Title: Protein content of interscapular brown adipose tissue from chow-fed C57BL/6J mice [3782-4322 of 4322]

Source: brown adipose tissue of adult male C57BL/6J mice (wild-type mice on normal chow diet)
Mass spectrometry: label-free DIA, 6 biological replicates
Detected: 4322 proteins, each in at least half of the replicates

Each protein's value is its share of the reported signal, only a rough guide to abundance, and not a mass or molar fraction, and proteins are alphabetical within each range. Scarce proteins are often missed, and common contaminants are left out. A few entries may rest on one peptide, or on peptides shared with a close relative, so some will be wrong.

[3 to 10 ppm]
gene_name,protein
Aasdhppt,L-aminoadipate-semialdehyde dehydrogenase-phosphopantetheinyl transferase
Abat,"4-aminobutyrate aminotransferase, mitochondrial"
Abcc9,ATP-binding cassette sub-family C member 9
Abcf3,ATP-binding cassette sub-family F member 3
Acaa1b,"3-ketoacyl-CoA thiolase B, peroxisomal"
Acsm5,"Acyl-coenzyme A synthetase ACSM5, mitochondrial"
Actr1a,Alpha-centractin
Adam15,Disintegrin and metalloproteinase domain-containing protein 15
Adra1a,Alpha-1A adrenergic receptor
Aebp1,Adipocyte enhancer-binding protein 1
Afap1l1,Actin filament-associated protein 1-like 1
Agfg2,Arf-GAP domain and FG repeat-containing protein 2
Ago1,Protein argonaute-1
Ahsa2,Activator of 90 kDa heat shock protein ATPase homolog 2
Ak4,"Adenylate kinase 4, mitochondrial"
Akap7,A-kinase anchor protein 7 isoform gamma
Aldob,Fructose-bisphosphate aldolase B
Alg11,"GDP-Man:Man(3)GlcNAc(2)-PP-Dol alpha-1,2-mannosyltransferase"
Angel2,Protein angel homolog 2
Ank3,Ankyrin-3
Ankle2,Ankyrin repeat and LEM domain-containing protein 2
Apob,Apolipoprotein B-100
Apoc1,Apolipoprotein C-I
App,Amyloid-beta precursor protein
Arap3,"Arf-GAP with Rho-GAP domain, ANK repeat and PH domain-containing protein 3"
Arfgef1,Brefeldin A-inhibited guanine nucleotide-exchange protein 1
Arhgap27,Rho GTPase-activating protein 27
Arid1b,AT-rich interactive domain-containing protein 1B
Armh3,Armadillo-like helical domain-containing protein 3
Atg9a,Autophagy-related protein 9A
Atp8a1,Phospholipid-transporting ATPase IA
Atxn10,Ataxin-10
B3gat3,Galactosylgalactosylxylosylprotein 3-beta-glucuronosyltransferase 3
Bcas2,Pre-mRNA-splicing factor SPF27
Bccip,BRCA2 and CDKN1A-interacting protein
Bloc1s3,Biogenesis of lysosome-related organelles complex 1 subunit 3
Bod1l,Biorientation of chromosomes in cell division protein 1-like 1
C2cd2,C2 domain-containing protein 2
C2cd2l,Phospholipid transfer protein C2CD2L
C8g,Complement component C8 gamma chain
Cadm3,Cell adhesion molecule 3
Cadm4,Cell adhesion molecule 4
Camk1d/Camk1,Calcium/calmodulin-dependent protein kinase type 1D
Camsap2,Calmodulin-regulated spectrin-associated protein 2
Camsap3,Calmodulin-regulated spectrin-associated protein 3
Capn3,Calpain-3
Capza1,F-actin-capping protein subunit alpha-1
Cbfb,Core-binding factor subunit beta
Cbl,E3 ubiquitin-protein ligase CBL
Cd209d,CD209 antigen-like protein D
Cd55,"Complement decay-accelerating factor, GPI-anchored"
Cdc73,Parafibromin
Cdkn2aip,CDKN2A-interacting protein
Ceacam1/Ceacam2,Cell adhesion molecule CEACAM1
Cebpa,CCAAT/enhancer-binding protein alpha
Chmp7,Charged multivesicular body protein 7
Clptm1l,Lipid scramblase CLPTM1L
Cnnm3,Metal transporter CNNM3
Cnot7,CCR4-NOT transcription complex subunit 7
Cog2,Conserved oligomeric Golgi complex subunit 2
Cog3,Conserved oligomeric Golgi complex subunit 3
Commd7,COMM domain-containing protein 7
Cops8,COP9 signalosome complex subunit 8
Coro6,Coronin-6
Cox19,Cytochrome c oxidase assembly protein COX19
Cpd,Carboxypeptidase D
Cpn2,Carboxypeptidase N subunit 2
Cpsf7,Cleavage and polyadenylation specificity factor subunit 7
Cstf3,Cleavage stimulation factor subunit 3
Ctif,CBP80/20-dependent translation initiation factor
Ctnnbl1,Beta-catenin-like protein 1
Ctps1,CTP synthase 1
Ctr9,RNA polymerase-associated protein CTR9 homolog
Ctu2,Cytoplasmic tRNA 2-thiolation protein 2
Cux1,Protein CASP
Cyria,CYFIP-related Rac1 interactor A
Dctpp1,dCTP pyrophosphatase 1
Dcun1d1,DCN1-like protein 1
Dcun1d4,DCN1-like protein 4
Ddx3y,ATP-dependent RNA helicase DDX3Y
Dhrs3,Short-chain dehydrogenase/reductase 3
Dhx29,ATP-dependent RNA helicase DHX29
Dnajc10,DnaJ homolog subfamily C member 10
Dnajc28,DnaJ homolog subfamily C member 28
Dnajc3,DnaJ homolog subfamily C member 3
Dnajc9,DnaJ homolog subfamily C member 9
Dr1,Protein Dr1
Dtx3l,E3 ubiquitin-protein ligase DTX3L
Eefsec,Selenocysteine-specific elongation factor
Eif2ak2,"Interferon-induced, double-stranded RNA-activated protein kinase"
Eif4e3,Eukaryotic translation initiation factor 4E type 3
Emilin1,EMILIN-1
Emilin2,EMILIN-2
Eno2,Gamma-enolase
Epm2aip1,EPM2A-interacting protein 1
Erlec1,Endoplasmic reticulum lectin 1
Exosc9,Exosome complex component RRP45
Ezr,Ezrin
F9,Coagulation factor IX
Fam120c,Constitutive coactivator of PPAR-gamma-like protein 2
Fam185a,Protein FAM185A
Fam98a,Protein FAM98A
Fastk,Fas-activated serine/threonine kinase
Fbln1,Fibulin-1
Fcgr2,Low affinity immunoglobulin gamma Fc region receptor II
Fgfr1op2,FGFR1 oncogene partner 2 homolog
Fhit,Bis(5'-adenosyl)-triphosphatase
Fhl2,Four and a half LIM domains protein 2
Fmnl3,Formin-like protein 3
Fnbp1l,Formin-binding protein 1-like
Focad,Focadhesin
Frmd8,FERM domain-containing protein 8
Galt,Galactose-1-phosphate uridylyltransferase
Gatad2b,Transcriptional repressor p66-beta
Gatd1,Glutamine amidotransferase-like class 1 domain-containing protein 1
Gdap2,Ganglioside-induced differentiation-associated protein 2
Gimap8,GTPase IMAP family member 8
Glmn,Glomulin
Gltp,Glycolipid transfer protein
Gpc1,Glypican-1
Grk6,G protein-coupled receptor kinase 6
Gtf2a1,Transcription initiation factor IIA subunit 1
Gtpbp1,GTP-binding protein 1
Heatr5b,HEAT repeat-containing protein 5B
Herc4,Probable E3 ubiquitin-protein ligase HERC4
Hexim1,Protein HEXIM1
Hif1an,Hypoxia-inducible factor 1-alpha inhibitor
Hmgcs2,"Hydroxymethylglutaryl-CoA synthase, mitochondrial"
Homer1,Homer protein homolog 1
Hs3st2,Heparan sulfate glucosamine 3-O-sulfotransferase 2
Htt,Huntingtin
Ifit1,Antiviral innate immune response effector IFIT1
Ikbkb,Inhibitor of nuclear factor kappa-B kinase subunit beta
Ilkap,Integrin-linked kinase-associated serine/threonine phosphatase 2C
Ins1,Insulin-1
Ints1,Integrator complex subunit 1
Ipo4,Importin-4
Iqsec2/Iqsec1,IQ motif and SEC7 domain-containing protein 2
Itfg1,T-cell immunomodulatory protein
Itga2b,Integrin alpha-IIb
Itgam,Integrin alpha-M
Itgb2,Integrin beta-2
Itgb3,Integrin beta-3
Itih3,Inter-alpha-trypsin inhibitor heavy chain H3
Jak1,Tyrosine-protein kinase JAK1
Jcad,Junctional cadherin 5-associated protein
Kct2,Keratinocyte-associated transmembrane protein 2
Keap1,Kelch-like ECH-associated protein 1
Ldlrap1,Low density lipoprotein receptor adapter protein 1
Lemd3,Inner nuclear membrane protein Man1
Lmf2,Lipase maturation factor 2
Lmod1,Leiomodin-1
Lrp5,Low-density lipoprotein receptor-related protein 5
Lrrc20,Leucine-rich repeat-containing protein 20
Lrrc8c,Volume-regulated anion channel subunit LRRC8C
Lzts2,Leucine zipper putative tumor suppressor 2
Mad1l1,Mitotic spindle assembly checkpoint protein MAD1
Man2a1,Alpha-mannosidase 2
Manba,Beta-mannosidase
Mapk9,Mitogen-activated protein kinase 9
Mapkapk3,MAP kinase-activated protein kinase 3
Mapt,Microtubule-associated protein tau
Marcksl1,MARCKS-related protein
Mblac1,Metallo-beta-lactamase domain-containing protein 1
Mboat7,Membrane-bound acylglycerophosphatidylinositol O-acyltransferase MBOAT7
Mfge8,Lactadherin
Mfsd10,Major facilitator superfamily domain-containing protein 10
Mib1,E3 ubiquitin-protein ligase MIB1
Mical1,[F-actin]-monooxygenase MICAL1
Micu3,"Calcium uptake protein 3, mitochondrial"
Mief1,Mitochondrial dynamics protein MID51
Mon1a,Vacuolar fusion protein MON1 homolog A
Mprip,Myosin phosphatase Rho-interacting protein
Mrpl23,Large ribosomal subunit protein uL23m
Mrps24,Small ribosomal subunit protein uS3m
Msh2,DNA mismatch repair protein Msh2
mt-Co3,Cytochrome c oxidase subunit 3
mt-Nd2,NADH-ubiquinone oxidoreductase chain 2
Mterf2,"Transcription termination factor 2, mitochondrial"
Mtrf1,"Peptide chain release factor 1, mitochondrial"
Mtrf1l,"Peptide chain release factor 1-like, mitochondrial"
Mvk,Mevalonate kinase
Myl7,"Myosin regulatory light chain 2, atrial isoform"
Myo9b,Unconventional myosin-IXb
Naa30,N-alpha-acetyltransferase 30
Nagpa,N-acetylglucosamine-1-phosphodiester alpha-N-acetylglucosaminidase
Nans,N-acetylneuraminate-9-phosphate synthase
Nckipsd,NCK-interacting protein with SH3 domain
Ndc1,Nucleoporin NDC1
Nfic,Nuclear factor 1 C-type
Nfkb1,Nuclear factor NF-kappa-B p105 subunit
Ninj1,Ninjurin-1
Nmnat1,Nicotinamide/nicotinic acid mononucleotide adenylyltransferase 1
Nmt2,Glycylpeptide N-tetradecanoyltransferase 2
Noa1,Nitric oxide-associated protein 1
Nova2,RNA-binding protein Nova-2
Nt5c3b,7-methylguanosine phosphate-specific 5'-nucleotidase
Nudt16,U8 snoRNA-decapping enzyme
Nufip2,FMR1-interacting protein NUFIP2
Nup37,Nucleoporin Nup37
Nup50,Nuclear pore complex protein Nup50
Nup58,Nucleoporin p58/p45
Nup88,Nuclear pore complex protein Nup88
Os9,Protein OS-9
Otud6b,Deubiquitinase OTUD6B
Ovca2,Esterase OVCA2
P01660,Ig kappa chain V-III region PC 3741/TEPC 111
P01796,Ig heavy chain V-III region A4
P01864,Ig gamma-2A chain C region secreted form
Pafah2,"Platelet-activating factor acetylhydrolase 2, cytoplasmic"
Pak1ip1,p21-activated protein kinase-interacting protein 1
Paqr9,Membrane progesterone receptor epsilon
Parl,"Presenilin-associated rhomboid-like protein, mitochondrial"
Parn,Poly(A)-specific ribonuclease PARN
Pbld2,Phenazine biosynthesis-like domain-containing protein 2
Pdpk1,3-phosphoinositide-dependent protein kinase 1
Pex6,Peroxisomal ATPase PEX6
Pfdn5,Prefoldin subunit 5
Pi4k2a,Phosphatidylinositol 4-kinase type 2-alpha
Pigt,GPI-anchor transamidase component PIGT
Pih1d1,PIH1 domain-containing protein 1
Pik3c2a,Phosphatidylinositol 4-phosphate 3-kinase C2 domain-containing subunit alpha
Pip4p1,"Type 1 phosphatidylinositol 4,5-bisphosphate 4-phosphatase"
Pitpnm2,Membrane-associated phosphatidylinositol transfer protein 2
Pkn2,Serine/threonine-protein kinase N2
Plcb1,"1-phosphatidylinositol 4,5-bisphosphate phosphodiesterase beta-1"
Plekho2,Pleckstrin homology domain-containing family O member 2
Plin5,Perilipin-5
Pls1,Plastin-1
Plxdc2,Plexin domain-containing protein 2
Ppil2,RING-type E3 ubiquitin-protein ligase PPIL2
Ppp1r14b,Protein phosphatase 1 regulatory subunit 14B
Ppp6r2,Serine/threonine-protein phosphatase 6 regulatory subunit 2
Prcp,Lysosomal Pro-X carboxypeptidase
Prkca,Protein kinase C alpha type
Prkce,Protein kinase C epsilon type
Prkg1,cGMP-dependent protein kinase 1
Prorp,Mitochondrial ribonuclease P catalytic subunit
Psmd10,26S proteasome non-ATPase regulatory subunit 10
Psme4,Proteasome activator complex subunit 4
Psmg2,Proteasome assembly chaperone 2
Ptpn6,Tyrosine-protein phosphatase non-receptor type 6
Ptrhd1,Putative peptidyl-tRNA hydrolase PTRHD1
Pwp1,Periodic tryptophan protein 1 homolog
Pxk,PX domain-containing protein kinase-like protein
Pyurf,"Protein preY, mitochondrial"
Q9CWB7,Glutaredoxin-like protein C5orf63 homolog
Q9CYI0,Protein Njmu-R1
Rab8b,Ras-related protein Rab-8B
Rad50,DNA repair protein RAD50
Ranbp10,Ran-binding protein 10
Rasa3,Ras GTPase-activating protein 3
Rasgrp2,RAS guanyl-releasing protein 2
Rbck1,RanBP-type and C3HC4-type zinc finger-containing protein 1
Rbks,Ribokinase
Rbm15,RNA-binding protein 15
Rbm24/Rbm38,RNA-binding protein 24
Rchy1,RING finger and CHY zinc finger domain-containing protein 1
Reps1,RalBP1-associated Eps domain-containing protein 1
Rexo2,"Oligoribonuclease, mitochondrial"
Rgl2,Ral guanine nucleotide dissociation stimulator-like 2
Rilp,Rab-interacting lysosomal protein
Rilpl1,RILP-like protein 1
Rnf114,E3 ubiquitin-protein ligase RNF114
Rnf14,E3 ubiquitin-protein ligase RNF14
Rpusd3,Mitochondrial mRNA pseudouridine synthase Rpusd3
Saa1/Saa2,Serum amyloid A-1 protein
Sart1,U4/U6.U5 tri-snRNP-associated protein 1
Scaf4,SR-related and CTD-associated factor 4
Scamp3,Secretory carrier-associated membrane protein 3
Scly,Selenocysteine lyase
Scrn1,Secernin-1
Sec14l2,SEC14-like protein 2
Sel1l,Protein sel-1 homolog 1
Sema7a,Semaphorin-7A
Sh3pxd2a,SH3 and PX domain-containing protein 2A
Shc1,SHC-transforming protein 1
Siglec1,Sialoadhesin
Sin3a,Paired amphipathic helix protein Sin3a
Sipa1l1,Signal-induced proliferation-associated 1-like protein 1
Slc26a2,Sulfate transporter
Slc29a1,Equilibrative nucleoside transporter 1
Slc66a3,Solute carrier family 66 member 3
Smarcb1,SWI/SNF-related matrix-associated actin-dependent regulator of chromatin subfamily B member 1
Smchd1,Structural maintenance of chromosomes flexible hinge domain-containing protein 1
Smoc1,SPARC-related modular calcium-binding protein 1
Sms,Spermine synthase
Smug1,Single-strand selective monofunctional uracil DNA glycosylase
Snap47,Synaptosomal-associated protein 47
Snx17,Sorting nexin-17
Snx4,Sorting nexin-4
Spag7,Sperm-associated antigen 7
Sphk2,Sphingosine kinase 2
Sra1,Steroid receptor RNA activator 1
Srsf10,Serine/arginine-rich splicing factor 10
Stab1,Stabilin-1
Strip1,Striatin-interacting protein 1
Stx16,Syntaxin-16
Svil,Supervillin
Syngr3,Synaptogyrin-3
Synpo2,Synaptopodin-2
Tarbp2,RISC-loading complex subunit TARBP2
Tbc1d24,TBC1 domain family member 24
Tbcc,Tubulin-specific chaperone C
TCAIM,"T-cell activation inhibitor, mitochondrial"
Tcof1,Treacle protein
Tfb2m,"Dimethyladenosine transferase 2, mitochondrial"
Tfip11,Tuftelin-interacting protein 11
Them4,Acyl-coenzyme A thioesterase THEM4
Tktl1,Transketolase-like protein 1
Tmem106b,Transmembrane protein 106B
Tmem168,Transmembrane protein 168
Tmem201,Transmembrane protein 201
Tmem63b,Mechanosensitive cation channel TMEM63B
Tmem70,"Transmembrane protein 70, mitochondrial"
Tnpo2,Transportin-2
Tor1a,Torsin-1A
Tp53rkb,EKC/KEOPS complex subunit Tp53rkb
Tpcn1,Two pore calcium channel protein 1
Tra2b,Transformer-2 protein homolog beta
Traf5,TNF receptor-associated factor 5
Trappc10,Trafficking protein particle complex subunit 10
Trim12a,Tripartite motif-containing protein 12A
Trim16,Tripartite motif-containing protein 16
Trim67,Tripartite motif-containing protein 67
Tsc2,Tuberin
Ttl,Tubulin--tyrosine ligase
Tubgcp3,Gamma-tubulin complex component 3
Txnrd3,Thioredoxin reductase 3
Ubr1,E3 ubiquitin-protein ligase UBR1
Ubr3,E3 ubiquitin-protein ligase UBR3
Uchl3,Ubiquitin carboxyl-terminal hydrolase isozyme L3
Uckl1,Uridine-cytidine kinase-like 1
Ufm1,Ubiquitin-fold modifier 1
Urgcp,Up-regulator of cell proliferation
Uri1,Unconventional prefoldin RPB5 interactor
Usp10,Ubiquitin carboxyl-terminal hydrolase 10
Usp25,Ubiquitin carboxyl-terminal hydrolase 25
Vcpip1,Deubiquitinating protein VCPIP1
Vps33b,Vacuolar protein sorting-associated protein 33B
Vps52,Vacuolar protein sorting-associated protein 52 homolog
Wapl,Wings apart-like protein homolog
Washc2,WASH complex subunit 2
Wdfy3,WD repeat and FYVE domain-containing protein 3
Wdr37,WD repeat-containing protein 37
Wdr41,WD repeat-containing protein 41
Wdr45,WD repeat domain phosphoinositide-interacting protein 4
Wdr6,tRNA (34-2'-O)-methyltransferase regulator WDR6
Wdr91,WD repeat-containing protein 91
Wfs1,Wolframin
Xirp1,Xin actin-binding repeat-containing protein 1
Xrn2,5'-3' exoribonuclease 2
Ylpm1,YLP motif-containing protein 1
Yy1,Transcriptional repressor protein YY1
Zbtb20,Zinc finger and BTB domain-containing protein 20
Zc3h18,Zinc finger CCCH domain-containing protein 18
Znf326,DBIRD complex subunit ZNF326
Znfx1,NFX1-type zinc finger-containing protein 1

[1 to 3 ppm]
symbol,protein_name
Abca9,ATP-binding cassette sub-family A member 9
Acbd3,Golgi resident protein GCP60
Ada,Adenosine deaminase
Adam9,Disintegrin and metalloproteinase domain-containing protein 9
Adgre1,Adhesion G protein-coupled receptor E1
Adprhl1,Inactive ADP-ribosyltransferase ARH2
Aftph,Aftiphilin
Agap3,"Arf-GAP with GTPase, ANK repeat and PH domain-containing protein 3"
Akap8l,A-kinase anchor protein 8-like
Apobec2,C->U-editing enzyme APOBEC-2
Apoc2,Apolipoprotein C-II
Arfgap3,ADP-ribosylation factor GTPase-activating protein 3
Arhgef15,Rho guanine nucleotide exchange factor 15
Arhgef40,Rho guanine nucleotide exchange factor 40
Ascc1,Activating signal cointegrator 1 complex subunit 1
Asxl1,Polycomb group protein ASXL1
Atp6v0a2,V-type proton ATPase 116 kDa subunit a 2
Atpsckmt,ATP synthase subunit C lysine N-methyltransferase
Baiap2,BAR/IMD domain-containing adapter protein 2
Bcr,Breakpoint cluster region protein
Bnip2,BCL2/adenovirus E1B 19 kDa protein-interacting protein 2
Borcs5,BLOC-1-related complex subunit 5
C5ar1,C5a anaphylatoxin chemotactic receptor 1
C9orf72,Guanine nucleotide exchange factor C9orf72 homolog
Ca8,Carbonic anhydrase-related protein
Ccdc43,Coiled-coil domain-containing protein 43
Cd81,CD81 antigen
Cd82,CD82 antigen
Cdc34,Ubiquitin-conjugating enzyme E2 R1
Cdc42bpa,Serine/threonine-protein kinase MRCK alpha
Cdv3,Protein CDV3
Cert1,Ceramide transfer protein
Cnot3,CCR4-NOT transcription complex subunit 3
Cog1,Conserved oligomeric Golgi complex subunit 1
Commd8,COMM domain-containing protein 8
Csf1r/Mapk6/Mapk4/…,Macrophage colony-stimulating factor 1 receptor
Cuta,Protein CutA
Cystm1,Cysteine-rich and transmembrane domain-containing protein 1
Dcun1d5,DCN1-like protein 5
Dhrs13,Dehydrogenase/reductase SDR family member 13
Dhx32,Putative pre-mRNA-splicing factor ATP-dependent RNA helicase DHX32
Dhx36,ATP-dependent DNA/RNA helicase DHX36
Dis3l2,DIS3-like exonuclease 2
Dnaaf5,Dynein axonemal assembly factor 5
Dnaaf9,Dynein axonemal assembly factor 9
Dtna,Dystrobrevin alpha
Elmo2,Engulfment and cell motility protein 2
Elp1,Elongator complex protein 1
Enpp5,Ectonucleotide pyrophosphatase/phosphodiesterase family member 5
Evl,Ena/VASP-like protein
Exosc10,Exosome complex component 10
Fam114a1,Protein Noxp20
Fcn1,Ficolin-1
Fundc1,FUN14 domain-containing protein 1
Fut11,GDP-fucose protein O-fucosyltransferase 4
Fut8,"Alpha-(1,6)-fucosyltransferase"
Gaa,Lysosomal alpha-glucosidase
Gab1,GRB2-associated-binding protein 1
Gatad2a,Transcriptional repressor p66 alpha
Gga2,ADP-ribosylation factor-binding protein GGA2
Gnai1,Guanine nucleotide-binding protein G(i) subunit alpha-1
Gne,Bifunctional UDP-N-acetylglucosamine 2-epimerase/N-acetylmannosamine kinase
H2ac4/H2ac6/H2ac7/…,Histone H2A type 1-B
Hbs1l,HBS1-like protein
Igkv12-41,Immunoglobulin kappa chain variable 12-41
Il16,Pro-interleukin-16
Inf2,Inverted formin-2
Irak4,Interleukin-1 receptor-associated kinase 4
Irs2,Insulin receptor substrate 2
Kat7,Histone acetyltransferase KAT7
Khk,Ketohexokinase
Kif21a,Kinesin-like protein KIF21A
Kif3a,Kinesin-like protein KIF3A
Kti12,Protein KTI12 homolog
Llgl1,Lethal(2) giant larvae protein homolog 1
Lmod2,Leiomodin-2
Lrch3,DISP complex protein LRCH3
Lrrfip1,Leucine-rich repeat flightless-interacting protein 1
Lrrn4cl,LRRN4 C-terminal-like protein
Marcks,Myristoylated alanine-rich C-kinase substrate
Mgme1,Mitochondrial genome maintenance exonuclease 1
Mocs1,Molybdenum cofactor biosynthesis protein 1
Msh6,DNA mismatch repair protein Msh6
Ncbp3,Nuclear cap-binding protein subunit 3
Ncor2,Nuclear receptor corepressor 2
Nfat5,Nuclear factor of activated T-cells 5
Nosip,Nitric oxide synthase-interacting protein
Ntan1,Protein N-terminal asparagine amidohydrolase
Nxn,Nucleoredoxin
Papola,Poly(A) polymerase alpha
Pde1a,"Dual specificity calcium/calmodulin-dependent 3',5'-cyclic nucleotide phosphodiesterase 1A"
Pelp1,"Proline-, glutamic acid- and leucine-rich protein 1"
Pex1,Peroxisomal ATPase PEX1
Phf11,PHD finger protein 11
Phospho2,Pyridoxal phosphate phosphatase PHOSPHO2
Plekha1,Pleckstrin homology domain-containing family A member 1
Plvap,Plasmalemma vesicle-associated protein
Poglut2,Protein O-glucosyltransferase 2
Poglut3,Protein O-glucosyltransferase 3
Polrmt,"DNA-directed RNA polymerase, mitochondrial"
Pptc7,Protein phosphatase PTC7 homolog
Ppwd1,Peptidylprolyl isomerase domain and WD repeat-containing protein 1
Prkcz/Prkci,Protein kinase C zeta type
Prune1,Exopolyphosphatase PRUNE1
Ptprd,Receptor-type tyrosine-protein phosphatase delta
Q80WR5,UPF0688 protein C1orf174 homolog
Q8BGK9,Uncharacterized protein C3orf18 homolog
Rabgap1l,Rab GTPase-activating protein 1-like
Rabgef1,Rab5 GDP/GTP exchange factor
Rapgef2,Rap guanine nucleotide exchange factor 2
Rbm17,Splicing factor 45
Relch,RAB11-binding protein RELCH
Retreg2,Reticulophagy regulator 2
Rex1bd,Required for excision 1-B domain-containing protein
Rfc4,Replication factor C subunit 4
Rgl3,Ral guanine nucleotide dissociation stimulator-like 3
Ric8a,Chaperone Ric-8A
Rnase4,Ribonuclease 4
Rnf20,E3 ubiquitin-protein ligase BRE1A
Rnf213,E3 ubiquitin-protein ligase RNF213
Rpap3,RNA polymerase II-associated protein 3
S100a1,Protein S100-A1
Sar1a,Small COPII coat GTPase SAR1A
Scn4a,Sodium channel protein type 4 subunit alpha
Sec31b,Protein transport protein Sec31B
Sema4b,Semaphorin-4B
Serpinb8,Serpin B8
Sfxn2,Sideroflexin-2
She,SH2 domain-containing adapter protein E
Shoc2,Leucine-rich repeat protein SHOC-2
Siae,Sialate O-acetylesterase
Slc25a28,Mitoferrin-2
Slc33a1,Acetyl-coenzyme A transporter 1
Slc38a10,Solute carrier family 38 member 10
Slc41a3,Solute carrier family 41 member 3
Smtnl1,Smoothelin-like protein 1
Ssbp2/Ssbp3,Single-stranded DNA-binding protein 2
Stag2,Cohesin subunit SA-2
Stim2,Stromal interaction molecule 2
Stk26/Stk25,Serine/threonine-protein kinase 26
Stt3b,Dolichyl-diphosphooligosaccharide--protein glycosyltransferase subunit STT3B
Surf6,Surfeit locus protein 6
Synj2,Synaptojanin-2
Syt5,Synaptotagmin-5
Tbc1d2,TBC1 domain family member 2A
Tes,Testin
Tex2,Testis-expressed protein 2
Tmbim6,Bax inhibitor 1
Tmem161a,Transmembrane protein 161A
Trak1,Trafficking kinesin-binding protein 1
Trim47,E3 ubiquitin-protein ligase TRIM47
Tysnd1,Peroxisomal leader peptide-processing protease
Vps26c,Vacuolar protein sorting-associated protein 26C
Wdr20,WD repeat-containing protein 20
Xrcc1,DNA repair protein XRCC1
Zc3h11a,Zinc finger CCCH domain-containing protein 11A
Zc3h4,Zinc finger CCCH domain-containing protein 4
Zfr,Zinc finger RNA-binding protein
Zhx3,Zinc fingers and homeoboxes protein 3
Znf22,Zinc finger protein 22

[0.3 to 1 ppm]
gene,description
Arhgap21,Rho GTPase-activating protein 21
Calcoco1,Calcium-binding and coiled-coil domain-containing protein 1
Clstn3,Calsyntenin-3
F8a1,40-kDa huntingtin-associated protein
Gtpbp6,Putative GTP-binding protein 6
Hdac5,Histone deacetylase 5
Heatr3,HEAT repeat-containing protein 3
Helb,DNA helicase B
Kifap3,Kinesin-associated protein 3
Kit,Mast/stem cell growth factor receptor Kit
Mtfr1,Mitochondrial fission regulator 1
Ndufb1,NADH dehydrogenase [ubiquinone] 1 beta subcomplex subunit 1
P01630,Ig kappa chain V-II region 7S34.1
Rbbp6,E3 ubiquitin-protein ligase RBBP6
Selenos,Selenoprotein S
Snx24,Sorting nexin-24
Srpx,Sushi-repeat-containing protein SRPX
Thg1l,Probable tRNA(His) guanylyltransferase
Tnc,Tenascin
Toe1,Target of EGR1 protein 1
Trappc6a,Trafficking protein particle complex subunit 6A

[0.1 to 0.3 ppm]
gene,description
Col5a2,Collagen alpha-2(V) chain
Steep1,STING ER exit protein